== RETREG3 (Reticulophagy regulator 3) in Homo sapiens (entries 1 to 285 of 570) ==

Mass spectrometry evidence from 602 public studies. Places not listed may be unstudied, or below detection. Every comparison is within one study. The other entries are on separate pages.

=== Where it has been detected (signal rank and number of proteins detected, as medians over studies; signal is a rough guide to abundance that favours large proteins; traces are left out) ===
lung microvascular endothelial cells — no. 270 of 4600 (1 study)
tumor pericytes — no. 780 of 5600 (1 study)
iPSC-derived endothelial cells — no. 920 of 6700 (1 study)
colon goblet cells — no. 1000 of 6800 (1 study)
transplanted colon organoids — no. 950 of 4700 (1 study)
IMR-90 cells — no. 1300 of 7500 (1 study)
colon organoids — no. 1300 of 7500 (1 study)
cardiac fibroblasts — no. 980 of 3900 (1 study)
intestinal organoid monolayers (Homo sapiens with microbial community) — no. 1300 of 6300 (1 study)
T47D cells — no. 1300 of 5900 (3 studies, 1300 to 2100)
2-cell embryo — no. 1300 of 6100 (1 study)
bile duct — no. 1200 of 4600 (1 study)
valve interstitial cells — no. 1500 of 7600 (1 study)
skin organoid epidermis — no. 1600 of 7100 (1 study)
NCI-H660 cells — no. 2000 of 9500 (1 study)
ABC-1 cells — no. 1200 of 3300 (1 study)
carotid atherosclerotic plaque — no. 1400 of 4400 (1 study)
iPSC-derived neurons — no. 1900 of 7500 (4 studies, 1200 to 4000)
exocrine pancreas — no. 1700 of 5800 (2 studies, 1600 to 1800)
H441 cells — no. 1900 of 7600 (3 studies, 1900 to 2200)
EGI-1 cells — no. 1700 of 5800 (1 study)
head and neck squamous cell carcinoma tumor — no. 2100 of 9200 (1 study)
CD8+ CAR-T cells — no. 1800 of 6400 (1 study)
HMC3 cells — no. 2100 of 8100 (2 studies, 1500 to 2600)
Calu-3 cells (Homo sapiens with Severe acute respiratory syndrome coronavirus 2) — no. 2000 of 7400 (3 studies, 1700 to 3200)
RCC4 cells — no. 1800 of 6300 (1 study)
blood outgrowth endothelial cells — no. 2100 of 8300 (1 study)
gingival fibroblasts (Homo sapiens with Human alphaherpesvirus 1) — no. 1700 of 5200 (1 study)
oocytes — no. 1000 of 1900 (1 study)
dermal fibroblasts — no. 1800 of 5700 (6 studies, 1000 to 3400)
skin fibroblasts — no. 1700 of 5100 (4 studies, 1600 to 2200)
hepatic stellate cells — no. 1900 of 6400 (1 study)
cardiac endothelial cells — no. 2300 of 8400 (1 study)
cholangiocytes — no. 2100 of 7500 (1 study)
liver endothelial cells — no. 2300 of 8400 (1 study)
subcutaneous adipose tissue — no. 1700 of 4800 (2 studies, 900 to 2500)
OCI-AML2 cells — no. 1300 of 2700 (1 study)
germinal vesicle oocytes — no. 1900 of 6000 (1 study)
HMy2.C1R cells — no. 2200 of 7700 (1 study)
CD4+ CAR-T cells — no. 1800 of 5100 (1 study)
endothelial colony forming cells — no. 2300 of 8300 (1 study)
urothelial tumoroids — no. 1600 of 3800 (1 study)
hepatocyte-like cells — no. 1500 of 3300 (1 study)
iPSC-derived astrocytes — no. 2100 of 6900 (3 studies, 1400 to 2200)
cultured cancer cells — no. 2400 of 8300 (1 study)
monocyte-derived macrophages — no. 1900 of 5700 (7 studies, 910 to 3800)
PSN1 cells — no. 2500 of 8900 (1 study)
brain — no. 1900 of 5500 (2 studies, 1100 to 2700)
Calu-3 cells — no. 2300 of 7400 (2 studies, 1600 to 2900)
skin tumor — no. 2200 of 6500 (1 study)
HEK293A cells — no. 1800 of 4400 (1 study)
hepatocytes — no. 1700 of 4100 (7 studies, 1200 to 2300)
lung endothelial cells — no. 2500 of 8500 (1 study)
adrenal gland — no. 2300 of 6900 (2 studies, 1400 to 3200)
microglia — no. 2300 of 7200 (1 study)
liver sinusoidal endothelial cells — no. 2300 of 6800 (1 study)
CHP-212 cells — no. 1200 of 1900 (1 study)
primary hepatocytes — no. 2000 of 5400 (2 studies, 1900 to 2200)
hepatocyte spheroids — no. 1600 of 3400 (2 studies, 1400 to 1800)
kidney endothelial cells — no. 2600 of 8500 (1 study)
NUGC-4 cells — no. 1400 of 2300 (1 study)
mature monocyte-derived dendritic cells (Homo sapiens with human herpesvirus 2) — no. 1700 of 3800 (1 study)
urothelial tumor cells — no. 1700 of 3700 (1 study)
lung adenocarcinoma cells — no. 2400 of 7100 (2 studies, 1900 to 2900)
AML blasts — no. 2200 of 5800 (2 studies, 1600 to 2800)
proximal tubular epithelial cells — no. 2300 of 6400 (1 study)
C3A cells — no. 1700 of 3400 (1 study)
hepatic progenitor cells — no. 1700 of 3400 (1 study)
LX-2 cells — no. 2500 of 7300 (2 studies)
SU.86.86 cells — no. 2600 of 7900 (1 study)
glioblastoma cells — no. 2800 of 8700 (2 studies, 1200 to 4400)
placenta barrier model — no. 2500 of 7000 (1 study)
HepG2 cells — no. 2400 of 6400 (18 studies, middle half 1700 to 3200)
pancreatic cancer cells — no. 2500 of 7000 (2 studies, 1900 to 3200)
esophagus — no. 1600 of 2600 (2 studies, 800 to 2300)
limbal epithelial stem cells — no. 2000 of 4100 (1 study)
U-87 MG cells — no. 2700 of 7900 (2 studies, 1500 to 3900)
QBI-293 cells — no. 2600 of 7000 (1 study)
CuFi-5 cells — no. 1900 of 3700 (1 study)
monocyte-derived mature dendritic cells — no. 1900 of 3900 (1 study)
craniopharyngioma — no. 2300 of 5300 (1 study)
pancreas — no. 2500 of 6200 (1 study)
tonsil — no. 2200 of 5000 (1 study)
prostate cancer organoids — no. 2600 of 7100 (1 study)
monocyte-derived mature dendritic cells (Homo sapiens with Human alphaherpesvirus 1) — no. 2000 of 3900 (1 study)
mature monocyte-derived dendritic cells — no. 1900 of 3800 (1 study)
1411H cells — no. 1400 of 2100 (1 study)
NCI-H292 cells — no. 2400 of 6000 (1 study)
enteroids — no. 2500 of 6300 (1 study)
TT cells — no. 2900 of 8100 (1 study)
aortic endothelial cells — no. 2900 of 8600 (1 study)
glioma stem cells — no. 2700 of 7000 (3 studies, 2300 to 4500)
LGG275 astrocytoma cells — no. 2300 of 5300 (1 study)
skeletal muscle myotubes — no. 1900 of 3400 (2 studies, 1700 to 2000)
brain endothelial cells — no. 3000 of 8500 (1 study)
KGN cells — no. 2100 of 4200 (2 studies, 1800 to 2400)
liver metastasis — no. 2700 of 7000 (1 study)
colorectal adenoma — no. 2400 of 5200 (2 studies, 2300 to 2400)
mature monocyte-derived dendritic cells (Homo sapiens with human herpesvirus 1) — no. 2000 of 3800 (1 study)
differentiated neural progenitor cells — no. 2500 of 5900 (1 study)
BT-474 cells — no. 2900 of 8000 (2 studies, 2400 to 3500)
induced pluripotent stem cells — no. 2900 of 7800 (10 studies, middle half 2100 to 4800)
substantia nigra — no. 2400 of 5200 (1 study)
liver — no. 2300 of 4800 (14 studies, middle half 1800 to 2700)
monocyte-derived mature dendritic cells (Homo sapiens with Human alphaherpesvirus 2) — no. 2100 of 3900 (1 study)
prostate tumor orthograft (Homo sapiens with Mus musculus) — no. 1800 of 3100 (1 study)
pancreatic islets — no. 2500 of 5800 (2 studies, 2300 to 2800)
CD4+ T cells — no. 3000 of 7700 (2 studies, 2400 to 3500)
astrocytes — no. 2300 of 4800 (2 studies, 1900 to 2800)
Ramos cells — no. 2700 of 6600 (3 studies, 1600 to 3700)
PEO1 cells — no. 2700 of 6300 (1 study)
MNT-1 cells — no. 2600 of 5800 (2 studies, 930 to 4200)
AC16 cells — no. 2700 of 6500 (2 studies, 2500 to 2900)
adipocytes — no. 2100 of 3700 (2 studies)
intestinal epithelial cell monolayers — no. 2500 of 5500 (1 study)
keratinocytes — no. 2200 of 4400 (2 studies, 2100 to 2300)
thoracic aorta — no. 2800 of 6800 (1 study)
A549 cells (Homo sapiens with Influenza B virus) — no. 2500 of 5300 (1 study)
diffuse intrinsic pontine glioma cells — no. 2200 of 4100 (1 study)
HSC-6 cells — no. 1900 of 3200 (1 study)
SCC-25 cells — no. 2000 of 3300 (1 study)
fibroblasts — no. 2700 of 6000 (4 studies, 1900 to 5100)
bone marrow mesenchymal stromal cells — no. 2400 of 4800 (2 studies, 1500 to 3200)
glioblastoma stem cells — no. 1700 of 2500 (1 study)
AMO-1 cells — no. 2500 of 5300 (1 study)
articular chondrocytes — no. 2900 of 7200 (1 study)
T-REx-293 cells — no. 2900 of 7100 (2 studies, 2500 to 3300)
A549-ACE2 cells (Homo sapiens with Severe acute respiratory syndrome coronavirus 2) — no. 2700 of 6000 (2 studies, 2600 to 2800)
cytotrophoblast progenitor cells — no. 1900 of 2900 (1 study)
parietal cortex — no. 2100 of 3700 (1 study)
A549-ACE2 cells — no. 2700 of 6000 (2 studies, 2600 to 2900)
organotypic epidermis — no. 2900 of 6700 (1 study)
cancer-associated fibroblasts — no. 2800 of 6400 (1 study)
breast tumor — no. 2400 of 4600 (3 studies, 1600 to 4300)
MDA-MB-231 cells — no. 2800 of 6400 (13 studies, middle half 2200 to 3900)
Kasumi-1 cells — no. 2400 of 4500 (1 study)
medulloblastoma — no. 3100 of 7700 (2 studies, 3000 to 3300)
A549-ACE2 cells (Homo sapiens with Severe acute respiratory syndrome-related coronavirus) — no. 2700 of 5700 (1 study)
MDA-MB-415 cells — no. 2300 of 4000 (1 study)
patient-derived tumoroids — no. 2900 of 6600 (1 study)
H1975 cells — no. 2000 of 3000 (1 study)
DLD-1 cells — no. 3200 of 7800 (4 studies, 2900 to 4300)
bladder cancer cell lines — no. 2500 of 4900 (1 study)
Huh7 cells — no. 3100 of 7600 (5 studies, 2300 to 4100)
Flp-In 293 cells — no. 3100 of 7700 (1 study)
N/TERT-1 keratinocytes — no. 3000 of 6900 (1 study)
mesenchymal stem cells — no. 2000 of 3000 (2 studies, 1700 to 2300)
MKL-1 cells (Homo sapiens with Merkel cell polyomavirus) — no. 2300 of 3900 (1 study)
IMR-32 cells — no. 2000 of 3200 (1 study)
COR-L24 cells — no. 3400 of 8500 (1 study)
MCF7 cells — no. 2900 of 6400 (11 studies, middle half 2700 to 3500)
RH36 cells — no. 2400 of 4300 (1 study)
medulloblastoma tumor — no. 3300 of 8300 (1 study)
DU145 cells — no. 2900 of 6200 (2 studies, 1900 to 3900)
iPSC-derived cardiomyocyte differentiation culture — no. 2400 of 4400 (1 study)
iPSC-derived macrophages — no. 2700 of 5300 (3 studies, 1300 to 4000)
iPSC-derived cardiomyocytes — no. 3000 of 6500 (3 studies, 2200 to 3900)
neural stem cells — no. 3400 of 8400 (2 studies, 2600 to 4200)
MV4-11 cells — no. 3000 of 6700 (3 studies, 1300 to 3900)
HEK293 cells — no. 3100 of 7100 (23 studies, middle half 2700 to 3800)
MEG-01 cells — no. 3200 of 7300 (2 studies, 2500 to 3900)
H460 cells — no. 3000 of 6500 (1 study)
cerebral cortex — no. 2900 of 6100 (2 studies, 2800 to 3100)
cervical squamous cell carcinoma cells — no. 3000 of 6300 (1 study)
kidney organoids — no. 2400 of 4200 (1 study)
granulosa cells — no. 2500 of 4600 (2 studies, 1600 to 3400)
lentoid bodies — no. 3500 of 8700 (1 study)
pancreatic cancer cell lines — no. 2200 of 3500 (1 study)
macrophages — no. 2300 of 3900 (1 study)
leukemic stem/progenitor cells — no. 3400 of 7800 (1 study)
acute myeloid leukemia cells — no. 2500 of 4300 (1 study)
astrocytes (Homo sapiens with Human immunodeficiency virus 1 with Severe acute respiratory syndrome coronavirus 2) — no. 2800 of 5600 (1 study)
OE33 cells — no. 2800 of 5500 (1 study)
iPSC-derived midbrain dopaminergic neurons — no. 3100 of 6800 (2 studies, 2800 to 3500)
K562 cells — no. 3300 of 7300 (9 studies, middle half 3000 to 3700)
cerebral organoids — no. 3000 of 6100 (4 studies, 2000 to 3400)
HT-29 cells — no. 3500 of 8300 (4 studies, 2100 to 4100)
PC-3 cells — no. 3500 of 8300 (2 studies, 2200 to 4800)
myotubes — no. 2300 of 3700 (2 studies, 1700 to 3000)
MFM223 and MDA-MB-231 cells — no. 3200 of 6900 (1 study)
astrocytes (Homo sapiens with Severe acute respiratory syndrome coronavirus 2) — no. 2900 of 5600 (1 study)
HUVEC — no. 3400 of 7500 (4 studies, 1100 to 3800)
A549 cells — no. 3200 of 6900 (16 studies, middle half 2700 to 3800)
Ishikawa cells — no. 3200 of 6800 (1 study)
KYSE-270 cells — no. 3500 of 8300 (1 study)
LNCaP AI cells — no. 3200 of 6700 (1 study)
HFF-1 cells — no. 3300 of 7200 (2 studies, 3100 to 3600)
OVCAR-3 cells — no. 3600 of 8700 (2 studies, 3400 to 3900)
NCI-H2030 cells — no. 2900 of 5600 (2 studies, 2200 to 3700)
SK-HEP-1 cells — no. 2400 of 3600 (1 study)
HepAD38 cells — no. 2600 of 4400 (1 study)
H1299 cells — no. 3400 of 7500 (2 studies, 3400 to 3500)
breast — no. 3400 of 7300 (1 study)
cancer cell lines — no. 3200 of 6600 (1 study)
bronchial epithelial cells (Homo sapiens with Severe acute respiratory syndrome-related coronavirus) — no. 2900 of 5400 (1 study)
Capan-2 cells — no. 2800 of 4900 (1 study)
intermediate monocytes — no. 2500 of 4100 (1 study)
Panc-1 cells — no. 3200 of 6600 (3 studies, 2500 to 3600)
NCI-H1975 cells — no. 2900 of 5500 (2 studies, 2100 to 3800)
T cells — no. 2900 of 5300 (2 studies, 2400 to 3400)
AML cells — no. 3100 of 6000 (3 studies, 3100 to 4600)
HaCaT cells — no. 3800 of 9000 (2 studies, 3500 to 4000)
SW1463 cells — no. 3700 of 8600 (1 study)
pericytes (Homo sapiens with Severe acute respiratory syndrome coronavirus 2) — no. 3200 of 6500 (1 study)
HSMM-C3 cells — no. 2600 of 4100 (1 study)
blood — no. 2300 of 3400 (1 study)
A375R cells — no. 3000 of 5600 (1 study)
22Rv1 cells — no. 2800 of 4700 (2 studies, 2400 to 3100)
MelJuSo cells — no. 3300 of 6700 (1 study)
iPSC-derived cortical neurons — no. 3000 of 5500 (2 studies, 2900 to 3100)
oral squamous cell carcinoma — no. 2700 of 4600 (1 study)
synovial fibroblasts — no. 3100 of 6000 (1 study)
induced hepatocytes — no. 3100 of 5900 (1 study)
MIA PaCa-2 cells — no. 3300 of 6800 (5 studies, 3100 to 4500)
iPSC-derived dopaminergic neurons — no. 3800 of 8800 (1 study)
pericytes — no. 3300 of 6500 (1 study)
coronary artery endothelial cells — no. 2800 of 4800 (1 study)
HPNE cells — no. 2900 of 4900 (1 study)
OECM-1 cells — no. 3300 of 6700 (1 study)
Tig120 fibroblasts — no. 2400 of 3500 (1 study)
ovarian tumor — no. 3600 of 7700 (2 studies, 3500 to 3700)
T-ALL cells — no. 3500 of 7500 (1 study)
lung — no. 3900 of 8800 (3 studies, 3700 to 5100)
peripheral blood leukemia cells — no. 3100 of 5600 (3 studies, 3100 to 3700)
LNCaP cells — no. 3300 of 6500 (4 studies, 2300 to 4300)
HCT116 cells — no. 3500 of 7300 (10 studies, middle half 3200 to 4300)
Hs 578T cells — no. 3200 of 5800 (1 study)
melanoma — no. 3600 of 7300 (3 studies, 2800 to 4800)
bronchial epithelial cells (Homo sapiens with Severe acute respiratory syndrome coronavirus 2) — no. 3000 of 5400 (1 study)
pericytes (Homo sapiens with Human immunodeficiency virus 1 with Severe acute respiratory syndrome coronavirus 2) — no. 3400 of 6500 (1 study)
HEK293 Flp-In cells — no. 3800 of 8400 (1 study)
HEK293T cells — no. 3500 of 7000 (17 studies, middle half 2700 to 3900)
EA.hy926 cells — no. 3700 of 7900 (2 studies, 3000 to 4400)
skin — no. 2900 of 4700 (1 study)
A431 cells — no. 3700 of 7900 (1 study)
metastatic pancreatic ductal adenocarcinoma tumor — no. 3500 of 7000 (1 study)
cortical organoids — no. 2900 of 4900 (2 studies, 2900 to 3000)
U251 cells — no. 3400 of 6600 (2 studies, 3300 to 3500)
skeletal muscle — no. 2800 of 4400 (2 studies)
DAOY cells — no. 3300 of 5900 (2 studies, 2500 to 4000)
Caco-2 cells (Homo sapiens with Severe acute respiratory syndrome coronavirus 2) — no. 3300 of 5900 (2 studies, 2900 to 3600)
MM.1S cells — no. 3500 of 6800 (5 studies, 1700 to 5800)
bone marrow mesenchymal stem cells — no. 2700 of 4000 (1 study)
SW620 cells — no. 3600 of 7200 (2 studies, 2800 to 4400)
A2780 cells — no. 3700 of 7600 (2 studies, 2700 to 4700)
pancreatic duct-like organoids — no. 2800 of 4200 (1 study)
soleus muscle — no. 2900 of 4700 (2 studies, 2300 to 3500)
OV231 cells — no. 3600 of 7200 (1 study)
umbilical vein endothelial cells — no. 3300 of 5900 (3 studies, 2700 to 3500)
peripheral blood AML blasts — no. 3200 of 5500 (1 study)
BT-20 cells — no. 3300 of 6000 (2 studies, 2200 to 4500)
MOLT-4 cells — no. 3200 of 5600 (2 studies, 3100 to 3300)
MUTZ-3 cells — no. 2800 of 4200 (1 study)
THP-1 macrophages — no. 3200 of 5500 (2 studies, 3100 to 3400)
iPSC-derived neural cells — no. 4000 of 8300 (1 study)
OVCAR-8 cells — no. 3500 of 6300 (2 studies, 2900 to 4100)
bronchial epithelial cells — no. 3200 of 5500 (1 study)
PNT1A cells — no. 3200 of 5300 (1 study)
SEM cells — no. 4000 of 8100 (1 study)
endothelial cells — no. 2900 of 4300 (1 study)
T24 cells — no. 3900 of 7700 (2 studies, 3200 to 4600)
SW480 cells — no. 3900 of 7900 (5 studies, 2500 to 4200)
HPAF-II cells — no. 3100 of 4900 (1 study)
midbrain organoids — no. 3500 of 6300 (1 study)
MD55A3 cells — no. 3900 of 7700 (1 study)
kidney tubular epithelial cells — no. 4300 of 9200 (1 study)
LPS141 cells — no. 3700 of 6600 (1 study)
MCF10A cells — no. 3800 of 7200 (5 studies, 2200 to 4600)
LS174T cells — no. 3500 of 6000 (1 study)
HAP1 cells — no. 3900 of 7600 (5 studies, 3200 to 4400)
pancreatic tumor — no. 4100 of 8200 (2 studies, 3900 to 4300)
HFF-1 cells (Homo sapiens with Human betaherpesvirus 5) — no. 3200 of 5100 (1 study)
SH-SY5Y cells — no. 4000 of 7500 (9 studies, middle half 3500 to 4800)
entorhinal cortex — no. 3200 of 4800 (1 study)
LP-1 cells — no. 4100 of 8100 (1 study)
GAMG cells — no. 3900 of 7400 (1 study)
colorectal tumor — no. 4600 of 10000 (1 study)
double-positive cells — no. 3500 of 5800 (1 study)
dermal lymphatic endothelial cells — no. 3100 of 4600 (1 study)
OPM-2 cells — no. 4100 of 8100 (1 study)
induced neurons — no. 4300 of 8700 (2 studies, 3900 to 4700)
urinary bladder — no. 3100 of 4600 (1 study)
iPSC-derived myoblasts — no. 3500 of 5700 (1 study)
peripheral blood mononuclear cells — no. 3700 of 6500 (2 studies, 3600 to 3800)
lymphoma cell lines — no. 4400 of 9100 (1 study)